== FAHFA 18:1_18:0;O ==

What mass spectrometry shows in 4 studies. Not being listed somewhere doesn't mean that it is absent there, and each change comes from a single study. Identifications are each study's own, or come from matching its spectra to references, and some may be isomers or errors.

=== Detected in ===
- whole body (Haemonchus contortus)	1 study
- feces (Homo sapiens)	1 study
- intestinal lumen (Homo sapiens)	1 study
- stool (Homo sapiens)	1 study
- feces (microbial community with Homo sapiens)	1 study